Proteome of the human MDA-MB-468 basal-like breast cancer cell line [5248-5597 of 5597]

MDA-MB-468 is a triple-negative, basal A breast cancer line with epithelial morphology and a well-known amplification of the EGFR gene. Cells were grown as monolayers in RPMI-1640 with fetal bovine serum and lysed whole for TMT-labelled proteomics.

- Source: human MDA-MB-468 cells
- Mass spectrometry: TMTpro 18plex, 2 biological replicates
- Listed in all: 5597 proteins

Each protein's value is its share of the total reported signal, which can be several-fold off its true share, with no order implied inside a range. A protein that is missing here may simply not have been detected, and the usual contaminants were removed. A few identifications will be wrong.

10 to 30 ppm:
- ABCC11 (ATP-binding cassette sub-family C member 11)
- ABHD13 (Protein ABHD13)
- ABHD14B (Putative protein-lysine deacylase ABHD14B)
- ADISSP (Adipose-secreted signaling protein)
- ADO (2-aminoethanethiol dioxygenase)
- AGAP3 (Arf-GAP with GTPase, ANK repeat and PH domain-containing protein 3)
- AGR3 (Anterior gradient protein 3)
- ANK2 (Ankyrin-2)
- ANKLE2 (Ankyrin repeat and LEM domain-containing protein 2)
- ANKRD16 (Ankyrin repeat domain-containing protein 16)
- AP1S2 (AP-1 complex subunit sigma-2)
- APPBP2 (Amyloid protein-binding protein 2)
- ARHGEF26 (Rho guanine nucleotide exchange factor 26)
- ARL2BP (ADP-ribosylation factor-like protein 2-binding protein)
- ARL8B (ADP-ribosylation factor-like protein 8B)
- ASF1A (Histone chaperone ASF1A)
- ATF1 (Cyclic AMP-dependent transcription factor ATF-1)
- ATF7 (Cyclic AMP-dependent transcription factor ATF-7)
- ATP11A (Phospholipid-transporting ATPase IH)
- ATP11C (Phospholipid-transporting ATPase IG)
- ATP2B3 (Plasma membrane calcium-transporting ATPase 3)
- ATP6V0A2 (V-type proton ATPase 116 kDa subunit a 2)
- ATRIP (ATR-interacting protein)
- ATXN7L3B (Ataxin-7-like protein 3B)
- BOD1 (Biorientation of chromosomes in cell division protein 1)
- BPGM (Bisphosphoglycerate mutase)
- BRAF (Serine/threonine-protein kinase B-raf)
- BRDT (Bromodomain testis-specific protein)
- BRF1 (Transcription factor IIIB 90 kDa subunit)
- BRI3BP (BRI3-binding protein)
- C14orf119 (Uncharacterized protein C14orf119)
- C19orf25 (UPF0449 protein C19orf25)
- C8orf33 (UPF0488 protein C8orf33)
- CAMK2B (Calcium/calmodulin-dependent protein kinase type II subunit beta)
- CBX2 (Chromobox protein homolog 2)
- CCDC90B (Coiled-coil domain-containing protein 90B, mitochondrial)
- CCDC9B (Coiled-coil domain-containing protein 9B)
- CCNY (Cyclin-Y)
- CDKN2C (Cyclin-dependent kinase 4 inhibitor C)
- CDS2 (Phosphatidate cytidylyltransferase 2)
- CENPS (Centromere protein S)
- CEP164 (Centrosomal protein of 164 kDa)
- CEP57 (Centrosomal protein of 57 kDa)
- CERS5 (Ceramide synthase 5)
- CFAP298 (Cilia- and flagella-associated protein 298)
- CHCHD4 (Mitochondrial intermembrane space import and assembly protein 40)
- CHD9 (Chromodomain-helicase-DNA-binding protein 9)
- CHM (Rab proteins geranylgeranyltransferase component A 1)
- CHTF8 (Chromosome transmission fidelity protein 8 homolog)
- CIAO2B (Cytosolic iron-sulfur assembly component 2B)
- CLCA2 (Calcium-activated chloride channel regulator 2)
- CLK3 (Dual specificity protein kinase CLK3)
- CLN5 (Bis(monoacylglycero)phosphate synthase CLN5)
- COL8A1 (Collagen alpha-1(VIII) chain)
- COLEC12 (Collectin-12)
- COQ10B (Coenzyme Q-binding protein COQ10 homolog B, mitochondrial)
- CSNK1D (Casein kinase I isoform delta)
- CXXC1 (CXXC-type zinc finger protein 1)
- CYFIP2 (Cytoplasmic FMR1-interacting protein 2)
- DCAF8 (DDB1- and CUL4-associated factor 8)
- DCP2 (m7GpppN-mRNA hydrolase)
- DENND2D (DENN domain-containing protein 2D)
- DHRS11 (Dehydrogenase/reductase SDR family member 11)
- DMD (Dystrophin)
- DMXL2 (DmX-like protein 2)
- DNAJB4 (DnaJ homolog subfamily B member 4)
- DNMT3A (DNA (cytosine-5)-methyltransferase 3A)
- DNMT3B (DNA (cytosine-5)-methyltransferase 3B)
- DOCK10 (Dedicator of cytokinesis protein 10)
- DOCK6 (Dedicator of cytokinesis protein 6)
- DOHH (Deoxyhypusine hydroxylase)
- DPM3 (Dolichol-phosphate mannosyltransferase subunit 3)
- DSN1 (Kinetochore-associated protein DSN1 homolog)
- DVL1 (Segment polarity protein dishevelled homolog DVL-1)
- DYSF (Dysferlin)
- ELL (RNA polymerase II elongation factor ELL)
- EML3 (Echinoderm microtubule-associated protein-like 3)
- ERO1B (ERO1-like protein beta)
- ETS1 (Protein C-ets-1)
- EXPH5 (Exophilin-5)
- FAM107B (Protein FAM107B)
- FAM234A (Protein FAM234A)
- FANCG (Fanconi anemia group G protein)
- FAT3 (Protocadherin Fat 3)
- FBXO6 (F-box only protein 6)
- FBXW11 (F-box/WD repeat-containing protein 11)
- FBXW2 (F-box/WD repeat-containing protein 2)
- FHIP1B (FHF complex subunit HOOK-interacting protein 1B)
- FHIP2B (FHF complex subunit HOOK-interacting protein 2B)
- FHOD3 (FH1/FH2 domain-containing protein 3)
- FLYWCH2 (FLYWCH family member 2)
- FN3K (Fructosamine-3-kinase)
- FNDC3A (Fibronectin type-III domain-containing protein 3A)
- FOSL2 (Fos-related antigen 2)
- FRG1 (Protein FRG1)
- GLIPR1 (Glioma pathogenesis-related protein 1)
- GMEB2 (Glucocorticoid modulatory element-binding protein 2)
- GMPR2 (GMP reductase 2)
- GNAI3 (Guanine nucleotide-binding protein G(i) subunit alpha-3)
- GOLT1B (Vesicle transport protein GOT1B)
- GPBP1L1 (Vasculin-like protein 1)
- GRB10 (Growth factor receptor-bound protein 10)
- GSDMD (Gasdermin-D)
- GUF1 (Translation factor GUF1, mitochondrial)
- H6PD (GDH/6PGL endoplasmic bifunctional protein)
- HAGH (Hydroxyacylglutathione hydrolase, mitochondrial)
- HEATR6 (HEAT repeat-containing protein 6)
- HGD (Homogentisate 1,2-dioxygenase)
- HIRIP3 (HIRA-interacting protein 3)
- HLA-C (HLA class I histocompatibility antigen, C alpha chain)
- HMG20A (High mobility group protein 20A)
- HOMER1 (Homer protein homolog 1)
- HSPA2 (Heat shock-related 70 kDa protein 2)
- IFIT3 (Interferon-induced protein with tetratricopeptide repeats 3)
- IFRD2 (Interferon-related developmental regulator 2)
- IL1RAP (Interleukin-1 receptor accessory protein)
- IMPACT (Protein IMPACT)
- IQGAP2 (Ras GTPase-activating-like protein IQGAP2)
- IQSEC1 (IQ motif and SEC7 domain-containing protein 1)
- ITPRIP (Inositol 1,4,5-trisphosphate receptor-interacting protein)
- IVNS1ABP (Influenza virus NS1A-binding protein)
- KAT8 (Histone acetyltransferase KAT8)
- KATNA1 (Katanin p60 ATPase-containing subunit A1)
- KHDRBS3 (KH domain-containing, RNA-binding, signal transduction-associated protein 3)
- KLC3 (Kinesin light chain 3)
- KLF5 (Krueppel-like factor 5)
- L1CAM (Neural cell adhesion molecule L1)
- LAMTOR3 (Ragulator complex protein LAMTOR3)
- LARP1B (La-related protein 1B)
- LPIN2 (Phosphatidate phosphatase LPIN2)
- LSM1 (U6 snRNA-associated Sm-like protein LSm1)
- MAF1 (Repressor of RNA polymerase III transcription MAF1 homolog)
- MAGEC2 (Melanoma-associated antigen C2)
- MAGED1 (Melanoma-associated antigen D1)
- MAP3K11 (Mitogen-activated protein kinase kinase kinase 11)
- MAP4K4 (Mitogen-activated protein kinase kinase kinase kinase 4)
- MAP4K5 (Mitogen-activated protein kinase kinase kinase kinase 5)
- MAPK12 (Mitogen-activated protein kinase 12)
- MAPRE2 (Microtubule-associated protein RP/EB family member 2)
- MAPT (Microtubule-associated protein tau)
- MDP1 (Magnesium-dependent phosphatase 1)
- MED22 (Mediator of RNA polymerase II transcription subunit 22)
- MIEN1 (Migration and invasion enhancer 1)
- MINK1 (Misshapen-like kinase 1)
- MLLT1 (Protein ENL)
- MPV17 (Mitochondrial inner membrane protein Mpv17)
- MRPL42 (Large ribosomal subunit protein mL42)
- MRPS10 (Small ribosomal subunit protein uS10m)
- MRPS12 (Small ribosomal subunit protein uS12m)
- MSI1 (RNA-binding protein Musashi homolog 1)
- MSRB2 (Methionine-R-sulfoxide reductase B2, mitochondrial)
- MT-CYB (Cytochrome b)
- MTA3 (Metastasis-associated protein MTA3)
- MTHFS (5-formyltetrahydrofolate cyclo-ligase)
- NBR1 (Next to BRCA1 gene 1 protein)
- NCK2 (Cytoplasmic protein NCK2)
- NDOR1 (NADPH-dependent diflavin oxidoreductase 1)
- NDUFAF6 (NADH dehydrogenase (ubiquinone) complex I, assembly factor 6)
- NEBL (Nebulette)
- NFIB (Nuclear factor 1 B-type)
- NMT2 (Glycylpeptide N-tetradecanoyltransferase 2)
- NOP16 (Nucleolar protein 16)
- NPM3 (Nucleoplasmin-3)
- NR2C2AP (Nuclear receptor 2C2-associated protein)
- NR2F2 (COUP transcription factor 2)
- NT5C3B (7-methylguanosine phosphate-specific 5'-nucleotidase)
- NUDT9 (ADP-ribose pyrophosphatase, mitochondrial)
- OSBPL11 (Oxysterol-binding protein-related protein 11)
- OSBPL6 (Oxysterol-binding protein-related protein 6)
- OVCA2 (Esterase OVCA2)
- P3H4 (Endoplasmic reticulum protein SC65)
- PACS2 (Phosphofurin acidic cluster sorting protein 2)
- PARD6B (Partitioning defective 6 homolog beta)
- PARL (Presenilin-associated rhomboid-like protein, mitochondrial)
- PCBD1 (Pterin-4-alpha-carbinolamine dehydratase)
- PDLIM2 (PDZ and LIM domain protein 2)
- PEX19 (Peroxisomal biogenesis factor 19)
- PIGN (GPI ethanolamine phosphate transferase 1)
- PIGU (GPI-anchor transamidase component PIGU)
- PIK3CD (Phosphatidylinositol 4,5-bisphosphate 3-kinase catalytic subunit delta isoform)
- PKIA (cAMP-dependent protein kinase inhibitor alpha)
- PLD2 (Phospholipase D2)
- PLK1 (Serine/threonine-protein kinase PLK1)
- PNPLA4 (Patatin-like phospholipase domain-containing protein 4)
- POLE4 (DNA polymerase epsilon subunit 4)
- PPFIA3 (Liprin-alpha-3)
- PPP2R2D (Serine/threonine-protein phosphatase 2A 55 kDa regulatory subunit B delta isoform)
- PPP3CC (Serine/threonine-protein phosphatase 2B catalytic subunit gamma isoform)
- PRKAB2 (5'-AMP-activated protein kinase subunit beta-2)
- PRKAG2 (5'-AMP-activated protein kinase subunit gamma-2)
- PRKCZ (Protein kinase C zeta type)
- PROCR (Endothelial protein C receptor)
- PRPF39 (Pre-mRNA-processing factor 39)
- PRXL2B (Prostamide/prostaglandin F synthase)
- PTMS (Parathymosin)
- PTP4A2 (Protein tyrosine phosphatase type IVA 2)
- PYHIN1 (Pyrin and HIN domain-containing protein 1)
- RAB11FIP5 (Rab11 family-interacting protein 5)
- RAB27A (Ras-related protein Rab-27A)
- RAB29 (Ras-related protein Rab-7L1)
- RAB2B (Ras-related protein Rab-2B)
- RABEPK (Rab9 effector protein with kelch motifs)
- RAD51B (DNA repair protein RAD51 homolog 2)
- RANBP10 (Ran-binding protein 10)
- RBMS1 (RNA-binding motif, single-stranded-interacting protein 1)
- RCCD1 (RCC1 domain-containing protein 1)
- RHOB (Rho-related GTP-binding protein RhoB)
- RHOF (Rho-related GTP-binding protein RhoF)
- RLIG1 (RNA ligase 1)
- RMND5B (E3 ubiquitin-protein transferase RMND5B)
- RNF2 (E3 ubiquitin-protein ligase RING2)
- RPL22L1 (Ribosomal protein eL22-like)
- RPL36AL (Ribosomal protein eL42-like)
- RPS6KB2 (Ribosomal protein S6 kinase beta-2)
- RRAS (Ras-related protein R-Ras)
- RSBN1 (Lysine-specific demethylase 9)
- RSBN1L (Lysine-specific demethylase RSBN1L)
- RTN3 (Reticulon-3)
- RTTN (Rotatin)
- RWDD1 (RWD domain-containing protein 1)
- SAMD9L (Sterile alpha motif domain-containing protein 9-like)
- SCAF8 (SR-related and CTD-associated factor 8)
- SCAMP1 (Secretory carrier-associated membrane protein 1)
- SCAMP2 (Secretory carrier-associated membrane protein 2)
- SCAPER (S phase cyclin A-associated protein in the endoplasmic reticulum)
- SDCBP (Syntenin-1)
- SENP3 (Sentrin-specific protease 3)
- SEPSECS (O-phosphoseryl-tRNA(Sec) selenium transferase)
- SETD7 (Histone-lysine N-methyltransferase SETD7)
- SFXN3 (Sideroflexin-3)
- SH3BP5L (SH3 domain-binding protein 5-like)
- SHKBP1 (SH3KBP1-binding protein 1)
- SKA3 (Spindle and kinetochore-associated protein 3)
- SLC11A2 (Natural resistance-associated macrophage protein 2)
- SLC29A1 (Equilibrative nucleoside transporter 1)
- SLC30A9 (Proton-coupled zinc antiporter SLC30A9, mitochondrial)
- SLC35A2 (UDP-galactose translocator)
- SLC37A4 (Glucose-6-phosphate exchanger SLC37A4)
- SLC44A1 (Choline transporter-like protein 1)
- SLC7A11 (Cystine/glutamate transporter)
- SNRPB2 (U2 small nuclear ribonucleoprotein B'')
- SPRY4 (Protein sprouty homolog 4)
- SRCAP (Helicase SRCAP)
- SSH1 (Protein phosphatase Slingshot homolog 1)
- STARD3 (StAR-related lipid transfer protein 3)
- STAT5B (Signal transducer and activator of transcription 5B)
- STK36 (Serine/threonine-protein kinase 36)
- STK4 (Serine/threonine-protein kinase 4)
- STRN4 (Striatin-4)
- STX10 (Syntaxin-10)
- STX6 (Syntaxin-6)
- SUMF1 (Formylglycine-generating enzyme)
- SUMO3 (Small ubiquitin-related modifier 3)
- TAMM41 (Phosphatidate cytidylyltransferase, mitochondrial)
- TBC1D30 (TBC1 domain family member 30)
- TBC1D8B (TBC1 domain family member 8B)
- TFAP2D (Transcription factor AP-2-delta)
- TIMM21 (Mitochondrial import inner membrane translocase subunit Tim21)
- TIMP2 (Metalloproteinase inhibitor 2)
- TLE3 (Transducin-like enhancer protein 3)
- TMEM132A (Transmembrane protein 132A)
- TMEM208 (Transmembrane protein 208)
- TMEM230 (Transmembrane protein 230)
- TMEM65 (Transmembrane protein 65)
- TMSB10 (Thymosin beta-10)
- TNKS (Poly [ADP-ribose] polymerase tankyrase-1)
- TONSL (Tonsoku-like protein)
- TOR3A (Torsin-3A)
- TRIM4 (E3 ubiquitin-protein ligase TRIM4)
- TRMT10A (tRNA methyltransferase 10 homolog A)
- TRMT61A (tRNA (adenine(58)-N(1))-methyltransferase catalytic subunit TRMT61A)
- TSEN15 (tRNA-splicing endonuclease subunit Sen15)
- TTC3 (E3 ubiquitin-protein ligase TTC3)
- TUBB4B (Tubulin beta-4B chain)
- TXNRD2 (Thioredoxin reductase 2, mitochondrial)
- UBE2D2 (Ubiquitin-conjugating enzyme E2 D2)
- UBE2D3 (Ubiquitin-conjugating enzyme E2 D3)
- UBE2E1 (Ubiquitin-conjugating enzyme E2 E1)
- UBE2V1 (Ubiquitin-conjugating enzyme E2 variant 1)
- UQCRH (Cytochrome b-c1 complex subunit 6, mitochondrial)
- USP11 (Ubiquitin carboxyl-terminal hydrolase 11)
- WDR45 (WD repeat domain phosphoinositide-interacting protein 4)
- ZBTB10 (Zinc finger and BTB domain-containing protein 10)
- ZBTB11 (Zinc finger and BTB domain-containing protein 11)
- ZDHHC3 (Palmitoyltransferase ZDHHC3)
- ZFAND1 (AN1-type zinc finger protein 1)
- ZFYVE19 (Abscission/NoCut checkpoint regulator)
- ZHX3 (Zinc fingers and homeoboxes protein 3)
- ZMIZ1 (Zinc finger MIZ domain-containing protein 1)
- ZNF511 (Zinc finger protein 511)
- ZNF618 (Zinc finger protein 618)
- ZNF806 (Zinc finger protein 806)

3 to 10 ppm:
- ADSS1 (Adenylosuccinate synthetase isozyme 1)
- AKR1C1 (Aldo-keto reductase family 1 member C1)
- ALDH1L1 (Cytosolic 10-formyltetrahydrofolate dehydrogenase)
- ATF2 (Cyclic AMP-dependent transcription factor ATF-2)
- ATP6V0A4 (V-type proton ATPase 116 kDa subunit a 4)
- C12orf57 (Protein C10)
- CDK11A (Cyclin-dependent kinase 11A)
- CDKL1 (Cyclin-dependent kinase-like 1)
- CENPX (Centromere protein X)
- CEP41 (Centrosomal protein of 41 kDa)
- CNOT6L (CCR4-NOT transcription complex subunit 6-like)
- CTAGE1 (cTAGE family member 2)
- CTSZ (Cathepsin Z)
- DPYSL3 (Dihydropyrimidinase-related protein 3)
- ELMO1 (Engulfment and cell motility protein 1)
- EPHB4 (Ephrin type-B receptor 4)
- FBLL1 (RNA 2'-O-methyltransferase FBLL1)
- FBXL2 (F-box/LRR-repeat protein 2)
- GLS2 (Glutaminase liver isoform, mitochondrial)
- GNB4 (Guanine nucleotide-binding protein subunit beta-4)
- H3-4 (Histone H3.1t)
- HAUS8 (HAUS augmin-like complex subunit 8)
- HDGFL3 (Hepatoma-derived growth factor-related protein 3)
- HERPUD1 (Homocysteine-responsive endoplasmic reticulum-resident ubiquitin-like domain member 1 protein)
- HMGN5 (High mobility group nucleosome-binding domain-containing protein 5)
- IRX2 (Iroquois-class homeodomain protein IRX-2)
- KATNAL1 (Katanin p60 ATPase-containing subunit A-like 1)
- KIF13A (Kinesin-like protein KIF13A)
- KLC4 (Kinesin light chain 4)
- MAGEB2 (Melanoma-associated antigen B2)
- MAPK8IP3 (C-Jun-amino-terminal kinase-interacting protein 3)
- MMP24OS (Protein MMP24OS)
- MPP2 (MAGUK p55 subfamily member 2)
- NDEL1 (Nuclear distribution protein nudE-like 1)
- NUMB (Protein numb homolog)
- NUMBL (Numb-like protein)
- OGDHL (2-oxoglutarate dehydrogenase-like, mitochondrial)
- OSBP2 (Oxysterol-binding protein 2)
- PGK2 (Phosphoglycerate kinase 2)
- RAB3D (Ras-related protein Rab-3D)
- RAPGEF2 (Rap guanine nucleotide exchange factor 2)
- RASA2 (Ras GTPase-activating protein 2)
- RING1 (E3 ubiquitin-protein ligase RING1)
- RPL36A (Large ribosomal subunit protein eL42)
- RTN1 (Reticulon-1)
- SLC12A6 (Solute carrier family 12 member 6)
- SLC2A6 (Solute carrier family 2, facilitated glucose transporter member 6)
- SNRPD1 (Small nuclear ribonucleoprotein Sm D1)
- TOP1MT (DNA topoisomerase I, mitochondrial)
- TSC22D1 (TSC22 domain family protein 1)
- TSC22D2 (TSC22 domain family protein 2)
- TUBB1 (Tubulin beta-1 chain)
- TUBB8 (Tubulin beta-8 chain)
- VAMP3 (Vesicle-associated membrane protein 3)
- YY2 (Transcription factor YY2)
- ZNF330 (Zinc finger protein 330)

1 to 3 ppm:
- CTAGE8 (cTAGE family member 8)
- RAB11A (Ras-related protein Rab-11A)